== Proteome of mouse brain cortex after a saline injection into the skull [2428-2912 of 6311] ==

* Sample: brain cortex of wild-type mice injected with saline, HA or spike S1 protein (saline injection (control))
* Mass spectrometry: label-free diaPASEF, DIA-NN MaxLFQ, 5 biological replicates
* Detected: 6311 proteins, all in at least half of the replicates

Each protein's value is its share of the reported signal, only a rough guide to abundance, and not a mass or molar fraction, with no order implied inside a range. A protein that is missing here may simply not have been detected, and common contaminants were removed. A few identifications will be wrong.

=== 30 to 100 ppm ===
ATP-binding cassette sub-family E member 1 (Abce1); Phosphatidylserine lipase ABHD16A (Abhd16a); Medium-chain acyl-CoA ligase ACSF2, mitochondrial (Acsf2); Actin-like protein 6B (Actl6b); Actin-related protein 10 (Actr10); Disintegrin and metalloproteinase domain-containing protein 10 (Adam10); Adhesion G protein-coupled receptor B1 (Adgrb1); Adhesion G protein-coupled receptor L2 (Adgrl2); Alcohol dehydrogenase class-3 (Adh5); 4-alpha-glucanotransferase (Agl); A-kinase anchor protein 10, mitochondrial (Akap10); A-kinase anchor protein 8-like (Akap8l); Delta-1-pyrroline-5-carboxylate synthase (Aldh18a1); Aldehyde dehydrogenase family 3 member A2 (Aldh3a2); Alpha-aminoadipic semialdehyde dehydrogenase (Aldh7a1); 4-trimethylaminobutyraldehyde dehydrogenase (Aldh9a1); THO complex subunit 4 (Alyref); Ankyrin-1 (Ank1); Annexin A3 (Anxa3); Amyloid beta precursor protein binding family B member 1 (Apbb1); Amyloid beta precursor protein binding family B member 2 (Apbb2/Apbb1); ADP-ribosylation factor 6 (Arf6); Brefeldin A-inhibited guanine nucleotide-exchange protein 2 (Arfgef2); Arfaptin-2 (Arfip2); Rho GTPase-activating protein 33 (Arhgap33); Rho guanine nucleotide exchange factor (GEF) 11 (Arhgef11); Rho guanine nucleotide exchange factor 12 (Arhgef12).
ADP-ribosylation factor-like protein 8B (Arl8b); Armadillo repeat-containing protein 6 (Armc6); Splicing regulator ARVCF (Arvcf); Arf-GAP with SH3 domain, ANK repeat and PH domain-containing protein 2 (Asap2); Aspartoacylase (Aspa); Tether containing UBX domain for GLUT4 (Aspscr1); Ubiquitin-like modifier-activating enzyme ATG7 (Atg7); Bifunctional purine biosynthesis protein ATIC (Atic); Renin receptor (Atp6ap2); ATP synthase mitochondrial F1 complex assembly factor 1 (Atpaf1); Cell death regulator Aven (Aven); Late secretory pathway protein AVL9 homolog (Avl9); 5-azacytidine-induced protein 2 (Azi2); B-cell receptor-associated protein 31 (Bcap31); BCL11 transcription factor A (Bcl11a); Bcl-2-like protein 1 (Bcl2l1); Breakpoint cluster region protein (Bcr); Beclin-1 (Becn1); BET1-like protein (Bet1l); Bleomycin hydrolase (Blmh); Bone morphogenetic protein receptor type-2 (Bmpr2); Biorientation of chromosomes in cell division protein 1 (Bod1); 3'(2'),5'-bisphosphate nucleotidase 1 (Bpnt1); Golgi-resident adenosine 3',5'-bisphosphate 3'-phosphatase (Bpnt2); Serine/threonine-protein kinase BRSK1 (Brsk1); BTB/POZ domain-containing protein 17 (Btbd17); Voltage-dependent N-type calcium channel subunit alpha-1B (Cacna1b).
Voltage-dependent calcium channel gamma-8 subunit (Cacng8); Calcyclin-binding protein (Cacybp); Calcium-dependent secretion activator 2 (Cadps2); Caveolae-associated protein 1 (Cavin1); Coiled-coil domain-containing protein 85A (Ccdc85a); Coiled-coil domain-containing protein 85B (Ccdc85b); Coiled-coil domain-containing protein 9 (Ccdc9); CD82 antigen (Cd82); Anaphase-promoting complex subunit CDC26 (Cdc26); Cadherin-4 (Cdh4); CDP-diacylglycerol--inositol 3-phosphatidyltransferase (Cdipt); Cyclin-dependent kinase 11B (Cdk11b); Cyclin-dependent kinase 14 (Cdk14); Cilia- and flagella-associated protein 418 (Cfap418); Chromodomain-helicase-DNA-binding protein 5 (Chd5/Chd4); Calcium homeostasis endoplasmic reticulum protein (Cherp); Charged multivesicular body protein 7 (Chmp7); Calmin (Clmn); ATP-dependent clpX-like chaperone, mitochondrial (Clpx); Calsyntenin-3 (Clstn3); Clustered mitochondria protein homolog (Cluh); Clavesin-1 (Clvs1); COX assembly mitochondrial protein 2 homolog (Cmc2); C-Maf-inducing protein (Cmip); Calponin-3 (Cnn3); CCR4-NOT transcription complex subunit 3 (Cnot3); Protein canopy homolog 3 (Cnpy3).
Contactin-4 (Cntn4); Cytochrome c oxidase assembly factor 7 (Coa7); Catechol O-methyltransferase (Comt); Coatomer subunit beta (Copb1); Coatomer subunit gamma-2 (Copg2); COP9 signalosome complex subunit 3 (Cops3); COP9 signalosome complex subunit 7a (Cops7a); NADPH-dependent 3-demethoxyubiquinone 3-hydroxylase, mitochondrial (Coq7); Atypical kinase COQ8B, mitochondrial (Coq8b); Complexin-3 (Cplx3); Copine-7 (Cpne7); Copine-9 (Cpne9); Cyclic AMP-responsive element-binding protein 1 (Creb1); Protein disulfide isomerase Creld2 (Creld2); Cold shock domain-containing protein C2 (Csdc2); Casein kinase I isoform delta (Csnk1d/Csnk1e); Casein kinase I isoform gamma-1 (Csnk1g1/Csnk1g3); Casein kinase I isoform gamma-3 (Csnk1g3); Cytoplasmic tRNA 2-thiolation protein 2 (Ctu2); Cortexin-1 (Ctxn1); Cholesterol 24-hydroxylase (Cyp46a1); DDB1- and CUL4-associated factor 7 (Dcaf7); m7GpppX diphosphatase (Dcps); DCN1-like protein 1 (Dcun1d1); DCN1-like protein 3 (Dcun1d3); DDRGK domain-containing protein 1 (Ddrgk1); Probable ATP-dependent RNA helicase DDX6 (Ddx6).
Protein DEK (Dek); Protein DENND6A (Dennd6a); Diacylglycerol kinase iota (Dgki); Diacylglycerol kinase zeta (Dgkz); GTP-binding protein Di-Ras1 (Diras1); DIS3-like exonuclease 2 (Dis3l2); Dickkopf-related protein 3 (Dkk3); Dystrophin (Dmd); Double C2-like domain-containing protein alpha (Doc2a); Dedicator of cytokinesis protein 3 (Dock3); Protein Dr1 (Dr1); Dr1-associated corepressor (Drap1); Delta(3,5)-Delta(2,4)-dienoyl-CoA isomerase, mitochondrial (Ech1); Enoyl-CoA delta isomerase 2 (Eci2); Evolutionarily conserved signaling intermediate in Toll pathway, mitochondrial (Ecsit); Endothelial differentiation-related factor 1 (Edf1); Eukaryotic translation initiation factor 3 subunit F (Eif3f); Eukaryotic initiation factor 4A-III (Eif4a3); ELAV-like protein 3 (Elavl3); Engulfment and cell motility protein 2 (Elmo2); ER membrane protein complex subunit 8 (Emc8); Alpha-endosulfine (Ensa); Erbin (Erbin); ERO1-like protein alpha (Ero1a); Exonuclease 3'-5' domain-containing protein 2 (Exd2); Exocyst complex component 2 (Exoc2); FAS-associated factor 1 (Faf1).
Protein FAM171B (Fam171b); Protein FAM210A (Fam210a); Farnesyl pyrophosphate synthase (Fdps); FYVE, RhoGEF and PH domain-containing protein 4 (Fgd4); Fibroblast growth factor 12 (Fgf12); FHF complex subunit HOOK-interacting protein 1B (Fhip1b); Four and a half LIM domains protein 2 (Fhl2); Peptidyl-prolyl cis-trans isomerase FKBP1B (Fkbp1b); Peptidyl-prolyl cis-trans isomerase FKBP8 (Fkbp8); Filamin-A (Flna); Filamin-B (Flnb); Formin-like protein 2 (Fmnl2); Folylpolyglutamate synthase, mitochondrial (Fpgs); Fibroblast growth factor receptor substrate 3 (Frs3); Protein furry homolog (Fry); Gamma-aminobutyric acid receptor subunit alpha-3 (Gabra3); Grancalcin (Gca); Glutaryl-CoA dehydrogenase, mitochondrial (Gcdh); Guanine nucleotide-binding protein subunit alpha-11 (Gna11); Guanine nucleotide-binding protein G(i) subunit alpha-3 (Gnai3); Golgin subfamily A member 3 (Golga3); Golgi autoantigen, golgin subfamily b, macrogolgin 1 (Golgb1); G patch domain-containing protein 11 (Gpatch11); G-protein coupled receptor-associated sorting protein 2 (Gprasp2); Protein C10 (Grcc10); Glutamate receptor 1 (Gria1); Glutamate receptor-interacting protein 1 (Grip1).
Metabotropic glutamate receptor 1 (Grm1); Eukaryotic peptide chain release factor GTP-binding subunit ERF3A (Gspt1); Glutathione reductase, mitochondrial (Gsr); Glutathione S-transferase omega-1 (Gsto1); General transcription factor IIF subunit 2 (Gtf2f2); GTP-binding protein 1 (Gtpbp1); Guanylate cyclase (Gucy1a2); Guanylate cyclase soluble subunit beta-1 (Gucy1b1); Histone deacetylase 4 (Hdac4); Guanosine-3',5'-bis(diphosphate) 3'-pyrophosphohydrolase MESH1 (Hddc3); E3 ubiquitin-protein ligase HECTD1 (Hectd1); HECT domain E3 ubiquitin protein ligase 4 (Hectd4); E3 ubiquitin-protein ligase HECW2 (Hecw2); 3-hydroxyisobutyryl-CoA hydrolase, mitochondrial (Hibch); High mobility group protein B2 (Hmgb2); Histamine N-methyltransferase (Hnmt); Heterogeneous nuclear ribonucleoprotein L-like (Hnrnpll); (3R)-3-hydroxyacyl-CoA dehydrogenase (Hsd17b8); Huntingtin (Htt); Isoleucine--tRNA ligase, cytoplasmic (Iars1); Isopentenyl-diphosphate Delta-isomerase 1 (Idi1); Insulin-like growth factor-binding protein 6 (Igfbp6); Scaffold protein ILK (Ilk); Protein IMPACT (Impact); Inositol polyphosphate 1-phosphatase (Inpp1); Insulin receptor (Insr); Immunoglobulin superfamily containing leucine-rich repeat protein 2 (Islr2).
Integrin alpha-V (Itgav); Integral membrane protein 2B (Itm2b); Protein IWS1 homolog (Iws1); Janus kinase and microtubule-interacting protein 1 (Jakmip1); Junctophilin-4 (Jph4); Potassium voltage-gated channel subfamily A member 1 (Kcna1); G protein-activated inward rectifier potassium channel 2 (Kcnj6); Calcium-activated potassium channel subunit alpha-1 (Kcnma1); Potassium voltage-gated channel subfamily KQT member 2 (Kcnq2); Dyslexia-associated protein KIAA0319-like protein (Kiaa0319l); Kinesin-like protein KIF3C (Kif3c); Kelch-like protein 9 (Klhl9); Importin subunit alpha-5 (Kpna1); KxDL motif-containing protein 1 (Kxd1); Laminin subunit alpha-5 (Lama5); Laminin subunit beta-1 (Lamb1); Ragulator complex protein LAMTOR3 (Lamtor3); La-related protein 4B (Larp4b); Delta(14)-sterol reductase LBR (Lbr); Probable D-lactate dehydrogenase, mitochondrial (Ldhd); Protein ERGIC-53 (Lman1); Serine/threonine-protein kinase LMTK3 (Lmtk3); Phosphatidate phosphatase LPIN2 (Lpin2); Leucine-rich repeat and fibronectin type-III domain-containing protein 3 (Lrfn3); Leucine-rich repeat and fibronectin type-III domain-containing protein 4 (Lrfn4); Leucine-rich repeat and fibronectin type-III domain-containing protein 5 (Lrfn5); Low-density lipoprotein receptor-related protein 1B (Lrp1b).
Volume-regulated anion channel subunit LRRC8A (Lrrc8a); Leucine zipper protein 1 (Luzp1); Latexin (Lxn); Complex III assembly factor LYRM7 (Lyrm7); ADP-ribose glycohydrolase MACROD1 (Macrod1); Membrane-associated guanylate kinase, WW and PDZ domain-containing protein 3 (Magi3); Microtubule-associated protein 1S (Map1s); Microtubule-associated serine/threonine-protein kinase 3 (Mast3); Myoglobin (Mb); Methylcrotonoyl-CoA carboxylase beta chain, mitochondrial (Mccc2); NADP-dependent malic enzyme (Me1); Enoyl-[acyl-carrier-protein] reductase, mitochondrial (Mecr); Microfibrillar-associated protein 1A (Mfap1a/Mfap1b); Major facilitator superfamily domain-containing protein 6 (Mfsd6); [F-actin]-monooxygenase MICAL1 (Mical1); Mitoguardin 2 (Miga2); Protein MIX23 (Mix23); Methylmalonyl-CoA mutase, mitochondrial (Mmut); Ras-related protein M-Ras (Mras); Large ribosomal subunit protein mL53 (Mrpl53); Small ribosomal subunit protein bS16m (Mrps16); Small ribosomal subunit protein bS1m (Mrps28); Small ribosomal subunit protein mS34 (Mrps34); Small ribosomal subunit protein uS5m (Mrps5); Ribosome-recycling factor, mitochondrial (Mrrf); ATP synthase F(0) complex subunit 8 (Mtatp8); Mitochondrial carrier homolog 1 (Mtch1).
Microtubule cross-linking factor 1 (Mtcl1); Mitochondrial fission process protein 1 (Mtfp1); Translation initiation factor IF-3, mitochondrial (Mtif3); Phosphatidylinositol-3-phosphate phosphatase MTMR7 (Mtmr7); Unconventional myosin-VI (Myo6); N-acetylneuraminate-9-phosphate synthase (Nans); Nuclear autoantigenic sperm protein (Nasp); NAD(P)H-hydrate epimerase (Naxe); BOS complex subunit NCLN (Ncln); Nicastrin (Ncstn); Complex I intermediate-associated protein 30, mitochondrial (Ndufaf1); NADH dehydrogenase [ubiquinone] 1 alpha subcomplex assembly factor 2 (Ndufaf2); N-terminal EF-hand calcium-binding protein 2 (Necab2); Neuroligin-1 (Nlgn1); Glycylpeptide N-tetradecanoyltransferase 1 (Nmt1); Nucleolar protein 58 (Nop58); Neuronal pentraxin-2 (Nptx2); Nuclear receptor-binding protein (Nrbp1); RNA cytosine C(5)-methyltransferase NSUN2 (Nsun2); 7-methylguanosine phosphate-specific 5'-nucleotidase (Nt5c3b); N-terminal Xaa-Pro-Lys N-methyltransferase 1 (Ntmt1); Netrin-G2 (Ntng2); NudC domain-containing protein 2 (Nudcd2); Cleavage and polyadenylation specificity factor subunit 5 (Nudt21); Nuclear pore complex protein Nup214 (Nup214); Nucleoporin p58/p45 (Nup58); Optic atrophy 3 protein homolog (Opa3).
5-oxoprolinase (Oplah); Protein OS-9 (Os9); Protein kinase C and casein kinase II substrate protein 3 (Pacsin3); Phosphoprotein associated with glycosphingolipid-enriched microdomains 1 (Pag1); Serine/threonine-protein kinase PAK 2 (Pak2); Palmdelphin (Palmd); Protein mono-ADP-ribosyltransferase PARP14 (Parp14); Propionyl-CoA carboxylase alpha chain, mitochondrial (Pcca); Protein-L-isoaspartate O-methyltransferase domain-containing protein 1 (Pcmtd1); Proliferating cell nuclear antigen (Pcna); Programmed cell death protein 10 (Pdcd10); [Pyruvate dehydrogenase (acetyl-transferring)] kinase isozyme 3, mitochondrial (Pdk3); PDZ and LIM domain protein 1 (Pdlim1); Pyridoxal-dependent decarboxylase domain-containing protein 1 (Pdxdc1); PDZ domain-containing protein 11 (Pdzd11); PDZ domain-containing protein 8 (Pdzd8); Inactive tyrosine-protein kinase PEAK1 (Peak1); Protein PET117 homolog, mitochondrial (Pet117); Phosphatase and actin regulator 3 (Phactr3); Phosphatidylinositol-binding clathrin assembly protein (Picalm); PIH1 domain-containing protein 1 (Pih1d1); Phosphatidylinositol 3-kinase regulatory subunit alpha (Pik3r1); Phosphatidylinositol 5-phosphate 4-kinase type-2 alpha (Pip4k2a); E3 ubiquitin-protein ligase Praja-1 (Pja1); Serine/threonine-protein kinase N1 (Pkn1); 1-phosphatidylinositol 4,5-bisphosphate phosphodiesterase eta-2 (Plch2); Inactive phospholipase C-like protein 1 (Plcl1).
Pleckstrin homology domain-containing family O member 1 (Plekho1); Phospholipid phosphatase 3 (Plpp3); Plexin-B1 (Plxnb1); Plexin-D1 (Plxnd1); PNMA-like 2 (Pnmal2); Podocalyxin (Podxl); Podocalyxin-like protein 2 (Podxl2); Liprin-alpha 4 (Ppfia4); Peptidyl-prolyl cis-trans isomerase C (Ppic); Peptidyl-prolyl cis-trans isomerase H (Ppih); Protein phosphatase 1 regulatory subunit 12B (Ppp1r12b); Protein phosphatase 1 regulatory subunit 12C (Ppp1r12c); Protein phosphatase inhibitor 2 (Ppp1r2); Protein phosphatase 1 regulatory subunit 3F (Ppp1r3f); Serine/threonine-protein phosphatase 2A 56 kDa regulatory subunit alpha isoform (Ppp2r5a); Palmitoyl-protein thioesterase 1 (Ppt1); Protein phosphatase PTC7 homolog (Pptc7); Prolyl endopeptidase-like (Prepl); Phosphatidylinositol 3,4,5-trisphosphate-dependent Rac exchanger 1 protein (Prex1); Pre-mRNA-processing factor 40 homolog A (Prpf40a); Peripherin (Prph); Protein PRRC2C (Prrc2c); Phosphoserine aminotransferase (Psat1); 26S proteasome non-ATPase regulatory subunit 12 (Psmd12); Prostaglandin reductase 2 (Ptgr2); Prothymosin alpha (Ptma); Tyrosine-protein phosphatase non-receptor type 23 (Ptpn23).
Tyrosine-protein phosphatase non-receptor type 5 (Ptpn5); Receptor-type tyrosine-protein phosphatase epsilon (Ptpre); Receptor-type tyrosine-protein phosphatase-like N (Ptprn); Peptidyl-tRNA hydrolase 2, mitochondrial (Ptrh2); Pumilio homolog 1 (Pum1); Purine-rich element-binding protein gamma (Purg); Poliovirus receptor (Pvr); Protein preY, mitochondrial (Pyurf); Uncharacterized protein C1orf21 homolog (Q8K207); Ester hydrolase C11orf54 homolog (Q91V76); Ras-related protein Rab-21 (Rab21); Rab-3A-interacting protein (Rab3ip); Ras-related protein Rab-6B (Rab6b); Rab GTPase-activating protein 1 (Rabgap1); Ran-binding protein 9 (Ranbp9); Ras-related protein Rap-1b (Rap1b); Rap guanine nucleotide exchange factor (GEF) 1 (Rapgef1); Rap guanine nucleotide exchange factor 4 (Rapgef4); Ras-specific guanine nucleotide-releasing factor 2 (Rasgrf2); RNA-binding protein 10 (Rbm10); Regulator of chromosome condensation (Rcc1); Radixin (Rdx); Receptor expression-enhancing protein 2 (Reep2); RalBP1-associated Eps domain-containing protein 1 (Reps1); Regulator of G-protein signaling 14 (Rgs14); Rho-related GTP-binding protein RhoF (Rhof); Rho family-interacting cell polarization regulator 1 (Ripor1).
E3 ubiquitin-protein ligase RMND5A (Rmnd5a); RING finger protein 11 (Rnf11); E3 ubiquitin ligase Rnf157 (Rnf157/Mgrn1); mRNA cap guanine-N(7) methyltransferase (Rnmt); Aminopeptidase B (Rnpep); Roundabout homolog 2 (Robo2); Large ribosomal subunit protein eL27 (Rpl27); Regulation of nuclear pre-mRNA domain-containing protein 1A (Rprd1a); Small ribosomal subunit protein eS6 (Rps6); Ribosomal protein S6 kinase delta-1 (Rps6kc1); Ras suppressor protein 1 (Rsu1); RUN domain-containing protein 3B (Rundc3b); Protein S100-A16 (S100a16); Phosphatidylinositol-3-phosphatase SAC1 (Sacm1l); Scaffold attachment factor B2 (Safb2); U4/U6.U5 tri-snRNP-associated protein 1 (Sart1); DNA-binding protein SATB1 (Satb1/Satb2); SR-related and CTD-associated factor 8 (Scaf8); Protein SCAI (Scai); Protein SCO1 homolog, mitochondrial (Sco1); Epimerase family protein SDR39U1 (Sdr39u1); SEC23-interacting protein (Sec23ip); Sec24-related gene family, member C (S. cerevisiae) (Sec24c); Methanethiol oxidase (Selenbp1); Selenoprotein F (Selenof); Semaphorin-4A (Sema4a); Alpha-1-antitrypsin 1-1 (Serpina1a/Serpina1c).
Serpin B6 (Serpinb6); SEC14 domain and spectrin repeat-containing protein 1 (Sestd1); Superkiller complex protein 2 (Skic2); Solute carrier family 15 member 2 (Slc15a2); Choline transporter-like protein 2 (Slc44a2); Sodium-dependent proline transporter (Slc6a7); Structural maintenance of chromosomes protein 1A (Smc1a); Structural maintenance of chromosomes protein 3 (Smc3); Spermine synthase (Sms); E3 ubiquitin-protein ligase SMURF1 (Smurf1); Beta-synuclein (Sncb); Small nuclear ribonucleoprotein-associated protein B (Snrpb); Small nuclear ribonucleoprotein Sm D3 (Snrpd3); Alpha-1-syntrophin (Snta1); Sorting nexin-15 (Snx15); Sorting nexin-4 (Snx4); Sorting nexin-5 (Snx5); Spartin (Spart); Cytospin-A (Specc1l); Proto-oncogene tyrosine-protein kinase Src (Src); Signal recognition particle 14 kDa protein (Srp14); Signal recognition particle subunit SRP54 (Srp54); Serine/arginine-rich splicing factor 4 (Srsf4); FACT complex subunit SSRP1 (Ssrp1); Serine/threonine-protein kinase 25 (Stk25); Stathmin-2 (Stmn2); Stathmin-3 (Stmn3).
Spermatid perinuclear RNA-binding protein (Strbp); Sulfite oxidase, mitochondrial (Suox); Sushi domain-containing 5 (Susd5); Synapse-associated protein 1 (Syap1); Transforming acidic coiled-coil-containing protein 2 (Tacc2); Serine/threonine-protein kinase TAO1 (Taok1); Serine/threonine-protein kinase TAO2 (Taok2); Transmembrane anterior posterior transformation protein 1 (Tapt1); Tax1-binding protein 1 homolog (Tax1bp1); TBC1 domain family member 15 (Tbc1d15); Treacle protein (Tcof1); Teneurin-3 (Tenm3); Threonine synthase-like 1 (Thnsl1); Thimet oligopeptidase (Thop1); Thrombospondin type-1 domain-containing protein 7A (Thsd7a); Translation machinery-associated protein 7 (Tma7); Transmembrane and coiled-coil domains protein 1 (Tmcc1); Transmembrane emp24 domain-containing protein 10 (Tmed10); Tomoregulin-2 (Tmeff2); Transmembrane protein 119 (Tmem119); Osmosensitive cation channel TMEM63C (Tmem63c); Transmembrane protein 9B (Tmem9b); Transportin-2 (Tnpo2); Mitochondrial import receptor subunit TOM22 homolog (Tomm22); DNA topoisomerase 2-beta (Top2b); Tumor protein D53 (Tpd52l1); Tumor protein p63-regulated gene 1-like protein (Tprg1l).
Transformer-2 protein homolog beta (Tra2b); Trafficking protein particle complex subunit 4 (Trappc4); Tripartite motif-containing protein 46 (Trim46); Hamartin (Tsc1); Tetraspanin-2 (Tspan2); Thiosulfate sulfurtransferase (Tst); Tetratricopeptide repeat protein 9A (Ttc9); Protein tweety homolog 3 (Ttyh3); Twinfilin-1 (Twf1); Twinfilin-2 (Twf2); Thioredoxin domain-containing protein 9 (Txndc9); Thioredoxin reductase 1, cytoplasmic (Txnrd1); Ubiquitin-associated domain-containing protein 1 (Ubac1); Ubiquitin-conjugating enzyme E2 A (Ube2a); Ubiquitin-conjugating enzyme E2 G2 (Ube2g2); Ubiquitin conjugation factor E4 B (Ube4b); UBX domain-containing protein 7 (Ubxn7); Ubiquitin carboxyl-terminal hydrolase isozyme L5 (Uchl5); Ubiquitin recognition factor in ER-associated degradation protein 1 (Ufd1); Uracil phosphoribosyltransferase homolog (Uprt); Ubiquitin carboxyl-terminal hydrolase 47 (Usp47); Utrophin (Utrn); Synaptic vesicle membrane protein VAT-1 homolog (Vat1); Vacuolar protein sorting-associated protein 11 homolog (Vps11); Vacuolar protein sorting-associated protein 26A (Vps26a); Vacuolar protein sorting-associated protein 28 homolog (Vps28); Vacuolar protein sorting-associated protein 33A (Vps33a).
Vacuolar protein sorting-associated protein 33B (Vps33b); Vacuolar protein sorting-associated protein 37A (Vps37a); Vacuolar protein sorting-associated protein 4B (Vps4b); Vacuolar protein sorting-associated protein 53 homolog (Vps53); von Willebrand factor A domain-containing protein 8 (Vwa8); WW domain-containing adapter protein with coiled-coil (Wac); WASH complex subunit 2 (Washc2); WW domain-binding protein 11 (Wbp11); WD repeat and FYVE domain-containing protein 1 (Wdfy1); WD repeat-containing protein 13 (Wdr13); WD repeat-containing protein 26 (Wdr26); WD repeat-containing protein 48 (Wdr48); WD repeat-containing protein 82 (Wdr82); WAS/WASL-interacting protein family member 3 (Wipf3); ATPase WRNIP1 (Wrnip1); Protein KIBRA (Wwc1); XK-related protein 4 (Xkr4); Exportin-7 (Xpo7); Synaptobrevin homolog YKT6 (Ykt6); ATP-dependent zinc metalloprotease YME1L1 (Yme1l1); Zinc finger CCCH domain-containing protein 15 (Zc3h15); Zinc finger CCCH domain-containing protein 18 (Zc3h18); Zinc finger FYVE domain-containing protein 1 (Zfyve1); Protein ZNF365 (Znf365); Zinc finger protein 638 (Znf638); Zyxin (Zyx).